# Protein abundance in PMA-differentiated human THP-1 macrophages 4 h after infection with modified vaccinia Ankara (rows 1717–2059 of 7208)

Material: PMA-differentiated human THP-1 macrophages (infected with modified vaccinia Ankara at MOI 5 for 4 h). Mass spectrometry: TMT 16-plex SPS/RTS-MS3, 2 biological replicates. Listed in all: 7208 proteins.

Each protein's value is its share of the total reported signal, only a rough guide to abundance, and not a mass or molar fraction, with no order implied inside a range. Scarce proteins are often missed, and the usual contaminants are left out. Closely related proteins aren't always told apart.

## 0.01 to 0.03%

| gene | description | organism |
| --- | --- | --- |
| AACS | Acetoacetyl-CoA synthetase | Homo sapiens |
| ACAM3000_MVA_085 | Virion protein | Vaccinia virus |
| ACTR10 | Actin-related protein 10 | Homo sapiens |
| ACY1 | Aminoacylase-1 | Homo sapiens |
| ADNP | Activity-dependent neuroprotector homeobox protein | Homo sapiens |
| AFG2B | ATPase family gene 2 protein homolog B | Homo sapiens |
| AGO2 | Protein argonaute-2 | Homo sapiens |
| AHCYL1 | S-adenosylhomocysteine hydrolase-like protein 1 | Homo sapiens |
| AIMP2 | Aminoacyl tRNA synthase complex-interacting multifunctional protein 2 | Homo sapiens |
| AK4 | Adenylate kinase 4, mitochondrial | Homo sapiens |
| AKAP17A | A-kinase anchor protein 17A | Homo sapiens |
| ALAD | Delta-aminolevulinic acid dehydratase | Homo sapiens |
| ALDH1B1 | Aldehyde dehydrogenase X, mitochondrial | Homo sapiens |
| ALG5 | Dolichyl-phosphate beta-glucosyltransferase | Homo sapiens |
| AMPD2 | AMP deaminase 2 | Homo sapiens |
| ANAPC7 | Anaphase-promoting complex subunit 7 | Homo sapiens |
| API5 | Apoptosis inhibitor 5 | Homo sapiens |
| ARAP3 | Arf-GAP with Rho-GAP domain, ANK repeat and PH domain-containing protein 3 | Homo sapiens |
| ARF6 | ADP-ribosylation factor 6 | Homo sapiens |
| ARFGEF2 | Brefeldin A-inhibited guanine nucleotide-exchange protein 2 | Homo sapiens |
| ARHGAP12 | Rho GTPase-activating protein 12 | Homo sapiens |
| ARHGEF11 | Rho guanine nucleotide exchange factor 11 | Homo sapiens |
| ARMCX3 | Armadillo repeat-containing X-linked protein 3 | Homo sapiens |
| ARRB1 | Beta-arrestin-1 | Homo sapiens |
| ASMTL | Probable bifunctional dTTP/UTP pyrophosphatase/methyltransferase protein | Homo sapiens |
| ATAD1 | Outer mitochondrial transmembrane helix translocase | Homo sapiens |
| ATAD3B | ATPase family AAA domain-containing protein 3B | Homo sapiens |
| ATP6AP1 | V-type proton ATPase subunit S1 | Homo sapiens |
| ATXN2L | Ataxin-2-like protein | Homo sapiens |
| BAG6 | Large proline-rich protein BAG6 | Homo sapiens |
| BCR | Breakpoint cluster region protein | Homo sapiens |
| BLTP3B | Bridge-like lipid transfer protein family member 3B | Homo sapiens |
| BMP2K | BMP-2-inducible protein kinase | Homo sapiens |
| BOP1 | Ribosome biogenesis protein BOP1 | Homo sapiens |
| BRIX1 | Ribosome biogenesis protein BRX1 homolog | Homo sapiens |
| C3 | Complement C3 | Homo sapiens |
| CALU | Calumenin | Homo sapiens |
| CAMK1 | Calcium/calmodulin-dependent protein kinase type 1 | Homo sapiens |
| CASP7 | Caspase-7 | Homo sapiens |
| CBR1 | Carbonyl reductase [NADPH] 1 | Homo sapiens |
| CCDC47 | PAT complex subunit CCDC47 | Homo sapiens |
| CD44 | CD44 antigen | Homo sapiens |
| CD9 | CD9 antigen | Homo sapiens |
| CDC27 | Cell division cycle protein 27 homolog | Homo sapiens |
| CDK5 | Cyclin-dependent kinase 5 | Homo sapiens |
| CDK5RAP2 | CDK5 regulatory subunit-associated protein 2 | Homo sapiens |
| CDV3 | Protein CDV3 homolog | Homo sapiens |
| CENPC | Centromere protein C | Homo sapiens |
| CHD1L | Chromodomain-helicase-DNA-binding protein 1-like | Homo sapiens |
| CHERP | Calcium homeostasis endoplasmic reticulum protein | Homo sapiens |
| CHI3L1 | Chitinase-3-like protein 1 | Homo sapiens |
| CHID1 | Chitinase domain-containing protein 1 | Homo sapiens |
| CHMP2A | Charged multivesicular body protein 2a | Homo sapiens |
| CLASP1 | CLIP-associating protein 1 | Homo sapiens |
| CLPB | Mitochondrial disaggregase | Homo sapiens |
| CNOT3 | CCR4-NOT transcription complex subunit 3 | Homo sapiens |
| CNPY3 | Protein canopy homolog 3 | Homo sapiens |
| COA7 | Cytochrome c oxidase assembly factor 7 | Homo sapiens |
| COPS5 | COP9 signalosome complex subunit 5 | Homo sapiens |
| COX5A | Cytochrome c oxidase subunit 5A, mitochondrial | Homo sapiens |
| CPSF2 | Cleavage and polyadenylation specificity factor subunit 2 | Homo sapiens |
| CPSF3 | Cleavage and polyadenylation specificity factor subunit 3 | Homo sapiens |
| CRYZ | Quinone oxidoreductase | Homo sapiens |
| CSTB | Cystatin-B | Homo sapiens |
| CTDP1 | RNA polymerase II subunit A C-terminal domain phosphatase | Homo sapiens |
| CTSA | Lysosomal protective protein | Homo sapiens |
| CTTNBP2NL | CTTNBP2 N-terminal-like protein | Homo sapiens |
| CXorf38 | Uncharacterized protein CXorf38 | Homo sapiens |
| CYB5R1 | NADH-cytochrome b5 reductase 1 | Homo sapiens |
| CYP51A1 | Lanosterol 14-alpha demethylase | Homo sapiens |
| DAP3 | Small ribosomal subunit protein mS29 | Homo sapiens |
| DCAF1 | DDB1- and CUL4-associated factor 1 | Homo sapiens |
| DCTN2 | Dynactin subunit 2 | Homo sapiens |
| DDX28 | Probable ATP-dependent RNA helicase DDX28 | Homo sapiens |
| DEF6 | Differentially expressed in FDCP 6 homolog | Homo sapiens |
| DFFA | DNA fragmentation factor subunit alpha | Homo sapiens |
| DGKA | Diacylglycerol kinase alpha | Homo sapiens |
| DHPS | Deoxyhypusine synthase | Homo sapiens |
| DMXL1 | DmX-like protein 1 | Homo sapiens |
| DNAAF5 | Dynein axonemal assembly factor 5 | Homo sapiens |
| DNAJC2 | DnaJ homolog subfamily C member 2 | Homo sapiens |
| DPM1 | Dolichol-phosphate mannosyltransferase subunit 1 | Homo sapiens |
| DRG2 | Developmentally-regulated GTP-binding protein 2 | Homo sapiens |
| EHBP1 | EH domain-binding protein 1 | Homo sapiens |
| EHBP1L1 | EH domain-binding protein 1-like protein 1 | Homo sapiens |
| EHD2 | EH domain-containing protein 2 | Homo sapiens |
| EIF2B3 | Translation initiation factor eIF2B subunit gamma | Homo sapiens |
| EIF3H | Eukaryotic translation initiation factor 3 subunit H | Homo sapiens |
| ELOC | Elongin-C | Homo sapiens |
| EMC7 | Endoplasmic reticulum membrane protein complex subunit 7 | Homo sapiens |
| EML2 | Echinoderm microtubule-associated protein-like 2 | Homo sapiens |
| ERH | Enhancer of rudimentary homolog | Homo sapiens |
| ESF1 | ESF1 homolog | Homo sapiens |
| EWSR1 | RNA-binding protein EWS | Homo sapiens |
| EXOC2 | Exocyst complex component 2 | Homo sapiens |
| EXOC3 | Exocyst complex component 3 | Homo sapiens |
| FAM120A | Constitutive coactivator of PPAR-gamma-like protein 1 | Homo sapiens |
| FAM98A | Protein FAM98A | Homo sapiens |
| FAR1 | Fatty acyl-CoA reductase 1 | Homo sapiens |
| FAT1 | Protocadherin Fat 1 | Homo sapiens |
| FCHO2 | F-BAR domain only protein 2 | Homo sapiens |
| FKBP2 | Peptidyl-prolyl cis-trans isomerase FKBP2 | Homo sapiens |
| G3BP2 | Ras GTPase-activating protein-binding protein 2 | Homo sapiens |
| GALNT1 | Polypeptide N-acetylgalactosaminyltransferase 1 | Homo sapiens |
| GALNT4 | Polypeptide N-acetylgalactosaminyltransferase 4 | Homo sapiens |
| GATAD2A | Transcriptional repressor p66-alpha | Homo sapiens |
| GATD3 | Glutamine amidotransferase-like class 1 domain-containing protein 3, mitochondrial | Homo sapiens |
| GBA1 | Lysosomal acid glucosylceramidase | Homo sapiens |
| GIT1 | ARF GTPase-activating protein GIT1 | Homo sapiens |
| GNAI2 | Guanine nucleotide-binding protein G(i) subunit alpha-2 | Homo sapiens |
| GPATCH8 | G patch domain-containing protein 8 | Homo sapiens |
| GPX1 | Glutathione peroxidase 1 | Homo sapiens |
| GPX7 | Glutathione peroxidase 7 | Homo sapiens |
| GRSF1 | G-rich sequence factor 1 | Homo sapiens |
| GSS | Glutathione synthetase | Homo sapiens |
| GSTM1 | Glutathione S-transferase Mu 1 | Homo sapiens |
| GTPBP10 | GTP-binding protein 10 | Homo sapiens |
| H6PD | GDH/6PGL endoplasmic bifunctional protein | Homo sapiens |
| HADH | Hydroxyacyl-coenzyme A dehydrogenase, mitochondrial | Homo sapiens |
| HEATR3 | HEAT repeat-containing protein 3 | Homo sapiens |
| HELZ | Probable helicase with zinc finger domain | Homo sapiens |
| HELZ2 | 3'-5' exoribonuclease HELZ2 | Homo sapiens |
| HMGN1 | Non-histone chromosomal protein HMG-14 | Homo sapiens |
| HNRNPH3 | Heterogeneous nuclear ribonucleoprotein H3 | Homo sapiens |
| HOMER3 | Homer protein homolog 3 | Homo sapiens |
| HPS3 | BLOC-2 complex member HPS3 | Homo sapiens |
| HSPA14 | Heat shock 70 kDa protein 14 | Homo sapiens |
| HTATSF1 | 17S U2 SnRNP complex component HTATSF1 | Homo sapiens |
| IFIH1 | Interferon-induced helicase C domain-containing protein 1 | Homo sapiens |
| IKBKB | Inhibitor of nuclear factor kappa-B kinase subunit beta | Homo sapiens |
| INTS3 | Integrator complex subunit 3 | Homo sapiens |
| INTS7 | Integrator complex subunit 7 | Homo sapiens |
| IRF2BPL | Probable E3 ubiquitin-protein ligase IRF2BPL | Homo sapiens |
| ISOC1 | Isochorismatase domain-containing protein 1 | Homo sapiens |
| ITGB5 | Integrin beta-5 | Homo sapiens |
| KANK2 | KN motif and ankyrin repeat domain-containing protein 2 | Homo sapiens |
| KCTD10 | BTB/POZ domain-containing adapter for CUL3-mediated RhoA degradation protein 3 | Homo sapiens |
| KDM5C | Lysine-specific demethylase 5C | Homo sapiens |
| KIAA0319L | Dyslexia-associated protein KIAA0319-like protein | Homo sapiens |
| KIF5A | Kinesin heavy chain isoform 5A | Homo sapiens |
| KRI1 | Protein KRI1 homolog | Homo sapiens |
| KYNU | Kynureninase | Homo sapiens |
| LARP4B | La-related protein 4B | Homo sapiens |
| LEMD3 | Inner nuclear membrane protein Man1 | Homo sapiens |
| LIG3 | DNA ligase 3 | Homo sapiens |
| LIMK1 | LIM domain kinase 1 | Homo sapiens |
| LIMS1 | LIM and senescent cell antigen-like-containing domain protein 1 | Homo sapiens |
| LMAN1 | Protein ERGIC-53 | Homo sapiens |
| LPCAT2 | Lysophosphatidylcholine acyltransferase 2 | Homo sapiens |
| LPP | Lipoma-preferred partner | Homo sapiens |
| LPXN | Leupaxin | Homo sapiens |
| LRCH4 | Leucine-rich repeat and calponin homology domain-containing protein 4 | Homo sapiens |
| LRP1 | Prolow-density lipoprotein receptor-related protein 1 | Homo sapiens |
| LRRC40 | Leucine-rich repeat-containing protein 40 | Homo sapiens |
| LZTFL1 | Leucine zipper transcription factor-like protein 1 | Homo sapiens |
| MAIP1 | m-AAA protease-interacting protein 1, mitochondrial | Homo sapiens |
| MAN2A1 | Alpha-mannosidase 2 | Homo sapiens |
| MANF | Mesencephalic astrocyte-derived neurotrophic factor | Homo sapiens |
| MAPKAPK2 | MAP kinase-activated protein kinase 2 | Homo sapiens |
| MARCKS | Myristoylated alanine-rich C-kinase substrate | Homo sapiens |
| MARK2 | Serine/threonine-protein kinase MARK2 | Homo sapiens |
| MCTS1 | Malignant T-cell-amplified sequence 1 | Homo sapiens |
| MED12 | Mediator of RNA polymerase II transcription subunit 12 | Homo sapiens |
| MIA2 | Melanoma inhibitory activity protein 2 | Homo sapiens |
| MICAL3 | [F-actin]-monooxygenase MICAL3 | Homo sapiens |
| MMAB | Corrinoid adenosyltransferase MMAB | Homo sapiens |
| MRPL11 | Large ribosomal subunit protein uL11m | Homo sapiens |
| MRPL15 | Large ribosomal subunit protein uL15m | Homo sapiens |
| MRPL24 | Large ribosomal subunit protein uL24m | Homo sapiens |
| MRPL44 | Large ribosomal subunit protein mL44 | Homo sapiens |
| MRPL49 | Large ribosomal subunit protein mL49 | Homo sapiens |
| MRPL51 | Large ribosomal subunit protein mL51 | Homo sapiens |
| MTM1 | Myotubularin | Homo sapiens |
| MTMR14 | Phosphatidylinositol-3,5-bisphosphate 3-phosphatase MTMR14 | Homo sapiens |
| MVA067 | Putative 43.5k protein | Vaccinia virus |
| MVA099 | 16.9k structural protein | Vaccinia virus |
| MVD | Diphosphomevalonate decarboxylase | Homo sapiens |
| MVK | Mevalonate kinase | Homo sapiens |
| NAA10 | N-alpha-acetyltransferase 10 | Homo sapiens |
| NAA35 | N-alpha-acetyltransferase 35, NatC auxiliary subunit | Homo sapiens |
| NAA50 | N-alpha-acetyltransferase 50 | Homo sapiens |
| NADSYN1 | Glutamine-dependent NAD(+) synthetase | Homo sapiens |
| NANS | N-acetylneuraminate-9-phosphate synthase | Homo sapiens |
| NAP1L4 | Nucleosome assembly protein 1-like 4 | Homo sapiens |
| NBN | Nibrin | Homo sapiens |
| NCLN | BOS complex subunit NCLN | Homo sapiens |
| NDUFA5 | NADH dehydrogenase [ubiquinone] 1 alpha subcomplex subunit 5 | Homo sapiens |
| NDUFAF1 | Complex I intermediate-associated protein 30, mitochondrial | Homo sapiens |
| NDUFS3 | NADH dehydrogenase [ubiquinone] iron-sulfur protein 3, mitochondrial | Homo sapiens |
| NELFB | Negative elongation factor B | Homo sapiens |
| NEMF | Ribosome quality control complex subunit NEMF | Homo sapiens |
| NFKB2 | Nuclear factor NF-kappa-B p100 subunit | Homo sapiens |
| NHLRC2 | NHL repeat-containing protein 2 | Homo sapiens |
| NHP2 | H/ACA ribonucleoprotein complex subunit 2 | Homo sapiens |
| NIP7 | 60S ribosome subunit biogenesis protein NIP7 homolog | Homo sapiens |
| NIT2 | Omega-amidase NIT2 | Homo sapiens |
| NRP1 | Neuropilin-1 | Homo sapiens |
| NUMB | Protein numb homolog | Homo sapiens |
| NVL | Nuclear valosin-containing protein-like | Homo sapiens |
| OAT | Ornithine aminotransferase, mitochondrial | Homo sapiens |
| OPA1 | Dynamin-like GTPase OPA1, mitochondrial | Homo sapiens |
| OPG057 | Envelope phospholipase OPG057 | Vaccinia virus |
| OSGEP | tRNA N6-adenosine threonylcarbamoyltransferase | Homo sapiens |
| OXSR1 | Serine/threonine-protein kinase OSR1 | Homo sapiens |
| PACS1 | Phosphofurin acidic cluster sorting protein 1 | Homo sapiens |
| PAF1 | RNA polymerase II-associated factor 1 homolog | Homo sapiens |
| PANK4 | 4'-phosphopantetheine phosphatase | Homo sapiens |
| PARP9 | Protein mono-ADP-ribosyltransferase PARP9 | Homo sapiens |
| PCYOX1 | Prenylcysteine oxidase 1 | Homo sapiens |
| PCYT2 | Ethanolamine-phosphate cytidylyltransferase | Homo sapiens |
| PDAP1 | 28 kDa heat- and acid-stable phosphoprotein | Homo sapiens |
| PEBP1 | Phosphatidylethanolamine-binding protein 1 | Homo sapiens |
| PES1 | Pescadillo homolog | Homo sapiens |
| PEX1 | Peroxisomal ATPase PEX1 | Homo sapiens |
| PEX19 | Peroxisomal biogenesis factor 19 | Homo sapiens |
| PFDN6 | Prefoldin subunit 6 | Homo sapiens |
| PFKFB4 | 6-phosphofructo-2-kinase/fructose-2,6-bisphosphatase 4 | Homo sapiens |
| PGM1 | Phosphoglucomutase-1 | Homo sapiens |
| PGPEP1 | Pyroglutamyl-peptidase 1 | Homo sapiens |
| PLEK | Pleckstrin | Homo sapiens |
| PLEKHO1 | Pleckstrin homology domain-containing family O member 1 | Homo sapiens |
| PMM2 | Phosphomannomutase 2 | Homo sapiens |
| POLR1C | DNA-directed RNA polymerases I and III subunit RPAC1 | Homo sapiens |
| PPAT | Amidophosphoribosyltransferase | Homo sapiens |
| PPP1CA | Serine/threonine-protein phosphatase PP1-alpha catalytic subunit | Homo sapiens |
| PPP1R12A | Protein phosphatase 1 regulatory subunit 12A | Homo sapiens |
| PPP3R1 | Calcineurin subunit B type 1 | Homo sapiens |
| PPP6C | Serine/threonine-protein phosphatase 6 catalytic subunit | Homo sapiens |
| PRKAR1A | cAMP-dependent protein kinase type I-alpha regulatory subunit | Homo sapiens |
| PRKRA | Interferon-inducible double-stranded RNA-dependent protein kinase activator A | Homo sapiens |
| PRP4K | Serine/threonine-protein kinase PRP4 homolog | Homo sapiens |
| PRPF31 | U4/U6 small nuclear ribonucleoprotein Prp31 | Homo sapiens |
| PRPS2 | Ribose-phosphate pyrophosphokinase 2 | Homo sapiens |
| PSMB1 | Proteasome subunit beta type-1 | Homo sapiens |
| PSMD4 | 26S proteasome non-ATPase regulatory subunit 4 | Homo sapiens |
| PSMD6 | 26S proteasome non-ATPase regulatory subunit 6 | Homo sapiens |
| PTER | N-acetyltaurine hydrolase | Homo sapiens |
| PTGS1 | Prostaglandin G/H synthase 1 | Homo sapiens |
| PURB | Transcriptional regulator protein Pur-beta | Homo sapiens |
| PWP2 | Periodic tryptophan protein 2 homolog | Homo sapiens |
| PYCR2 | Pyrroline-5-carboxylate reductase 2 | Homo sapiens |
| QRSL1 | Glutamyl-tRNA(Gln) amidotransferase subunit A, mitochondrial | Homo sapiens |
| RAB11B | Ras-related protein Rab-11B | Homo sapiens |
| RAB13 | Ras-related protein Rab-13 | Homo sapiens |
| RAB18 | Ras-related protein Rab-18 | Homo sapiens |
| RAB7B | Ras-related protein Rab-7b | Homo sapiens |
| RAC1 | Ras-related C3 botulinum toxin substrate 1 | Homo sapiens |
| RAD21 | Double-strand-break repair protein rad21 homolog | Homo sapiens |
| RANBP1 | Ran-specific GTPase-activating protein | Homo sapiens |
| RASA3 | Ras GTPase-activating protein 3 | Homo sapiens |
| RBBP4 | Histone-binding protein RBBP4 | Homo sapiens |
| RBM12B | RNA-binding protein 12B | Homo sapiens |
| RBM34 | RNA-binding protein 34 | Homo sapiens |
| RBM4 | RNA-binding protein 4 | Homo sapiens |
| REL | Proto-oncogene c-Rel | Homo sapiens |
| RELCH | RAB11-binding protein RELCH | Homo sapiens |
| RICTOR | Rapamycin-insensitive companion of mTOR | Homo sapiens |
| RNMT | mRNA cap guanine-N(7) methyltransferase | Homo sapiens |
| RPL35 | Large ribosomal subunit protein uL29 | Homo sapiens |
| RPS14 | Small ribosomal subunit protein uS11 | Homo sapiens |
| RPS4Y1 | Small ribosomal subunit protein eS4, Y isoform 1 | Homo sapiens |
| RRM1 | Ribonucleoside-diphosphate reductase large subunit | Homo sapiens |
| RRS1 | Ribosome biogenesis regulatory protein homolog | Homo sapiens |
| RXRB | Retinoic acid receptor RXR-beta | Homo sapiens |
| SAR1A | Small COPII coat GTPase SAR1A | Homo sapiens |
| SASH1 | SAM and SH3 domain-containing protein 1 | Homo sapiens |
| SCPEP1 | Retinoid-inducible serine carboxypeptidase | Homo sapiens |
| SEC13 | Protein SEC13 homolog | Homo sapiens |
| SEC24A | Protein transport protein Sec24A | Homo sapiens |
| SEPTIN11 | Septin-11 | Homo sapiens |
| SETDB1 | Histone-lysine N-methyltransferase SETDB1 | Homo sapiens |
| SH3BGRL3 | SH3 domain-binding glutamic acid-rich-like protein 3 | Homo sapiens |
| SH3GLB2 | Endophilin-B2 | Homo sapiens |
| SLAIN2 | SLAIN motif-containing protein 2 | Homo sapiens |
| SLC25A11 | Mitochondrial 2-oxoglutarate/malate carrier protein | Homo sapiens |
| SLC25A19 | Mitochondrial thiamine pyrophosphate carrier | Homo sapiens |
| SLC4A7 | Sodium bicarbonate cotransporter 3 | Homo sapiens |
| SLTM | SAFB-like transcription modulator | Homo sapiens |
| SNAP29 | Synaptosomal-associated protein 29 | Homo sapiens |
| SNRPC | U1 small nuclear ribonucleoprotein C | Homo sapiens |
| SNX12 | Sorting nexin-12 | Homo sapiens |
| SNX8 | Sorting nexin-8 | Homo sapiens |
| SPATS2L | SPATS2-like protein | Homo sapiens |
| SPG7 | Mitochondrial inner membrane m-AAA protease component paraplegin | Homo sapiens |
| SREK1 | Splicing regulatory glutamine/lysine-rich protein 1 | Homo sapiens |
| SRI | Sorcin | Homo sapiens |
| SRP14 | Signal recognition particle 14 kDa protein | Homo sapiens |
| SSNA1 | Microtubule nucleation factor SSNA1 | Homo sapiens |
| STK3 | Serine/threonine-protein kinase 3 | Homo sapiens |
| STRBP | Spermatid perinuclear RNA-binding protein | Homo sapiens |
| STX12 | Syntaxin-12 | Homo sapiens |
| SYNJ2 | Synaptojanin-2 | Homo sapiens |
| TAP2 | Antigen peptide transporter 2 | Homo sapiens |
| TASOR | Protein TASOR | Homo sapiens |
| TBC1D13 | TBC1 domain family member 13 | Homo sapiens |
| TBCA | Tubulin-specific chaperone A | Homo sapiens |
| TBL3 | Transducin beta-like protein 3 | Homo sapiens |
| TECR | Very-long-chain enoyl-CoA reductase | Homo sapiens |
| TEP1 | Telomerase protein component 1 | Homo sapiens |
| THADA | tRNA (32-2'-O)-methyltransferase regulator THADA | Homo sapiens |
| TLR2 | Toll-like receptor 2 | Homo sapiens |
| TMEM214 | Transmembrane protein 214 | Homo sapiens |
| TMEM43 | Transmembrane protein 43 | Homo sapiens |
| TMK | Thymidylate kinase | Vaccinia virus |
| TNFAIP2 | Tumor necrosis factor alpha-induced protein 2 | Homo sapiens |
| TOMM34 | Mitochondrial import receptor subunit TOM34 | Homo sapiens |
| TOX4 | TOX high mobility group box family member 4 | Homo sapiens |
| TP53BP1 | TP53-binding protein 1 | Homo sapiens |
| TPD52L2 | Tumor protein D54 | Homo sapiens |
| TRAPPC12 | Trafficking protein particle complex subunit 12 | Homo sapiens |
| TRIM21 | E3 ubiquitin-protein ligase TRIM21 | Homo sapiens |
| TSR1 | Pre-rRNA-processing protein TSR1 homolog | Homo sapiens |
| TTC4 | Tetratricopeptide repeat protein 4 | Homo sapiens |
| TUBGCP3 | Gamma-tubulin complex component 3 | Homo sapiens |
| TXNL4A | Thioredoxin-like protein 4A | Homo sapiens |
| UBAP2L | Ubiquitin-associated protein 2-like | Homo sapiens |
| UBE3A | Ubiquitin-protein ligase E3A | Homo sapiens |
| UBE4B | Ubiquitin conjugation factor E4 B | Homo sapiens |
| UBP1 | Upstream-binding protein 1 | Homo sapiens |
| UBR1 | E3 ubiquitin-protein ligase UBR1 | Homo sapiens |
| UBR2 | E3 ubiquitin-protein ligase UBR2 | Homo sapiens |
| USP10 | Ubiquitin carboxyl-terminal hydrolase 10 | Homo sapiens |
| USP8 | Ubiquitin carboxyl-terminal hydrolase 8 | Homo sapiens |
| UTP15 | U3 small nucleolar RNA-associated protein 15 homolog | Homo sapiens |
| UTP18 | U3 small nucleolar RNA-associated protein 18 homolog | Homo sapiens |
| UXS1 | UDP-glucuronic acid decarboxylase 1 | Homo sapiens |
| VPS26A | Vacuolar protein sorting-associated protein 26A | Homo sapiens |
| VPS36 | Vacuolar protein-sorting-associated protein 36 | Homo sapiens |
| VPS45 | Vacuolar protein sorting-associated protein 45 | Homo sapiens |
| VRK1 | Serine/threonine-protein kinase VRK1 | Homo sapiens |
| WAS | Actin nucleation-promoting factor WAS | Homo sapiens |
| WASH2P | WAS protein family homolog 2 | Homo sapiens |
| WBP2 | WW domain-binding protein 2 | Homo sapiens |
| WDR70 | WD repeat-containing protein 70 | Homo sapiens |
| WDR75 | WD repeat-containing protein 75 | Homo sapiens |
| XRCC4 | DNA repair protein XRCC4 | Homo sapiens |
| YTHDF3 | YTH domain-containing family protein 3 | Homo sapiens |
| YY1 | Transcriptional repressor protein YY1 | Homo sapiens |
| ZCCHC3 | Zinc finger CCHC domain-containing protein 3 | Homo sapiens |
| ZMYM4 | Zinc finger MYM-type protein 4 | Homo sapiens |
| ZNF318 | Zinc finger protein 318 | Homo sapiens |
| ZNF800 | Zinc finger protein 800 | Homo sapiens |
| ZZEF1 | Zinc finger ZZ-type and EF-hand domain-containing protein 1 | Homo sapiens |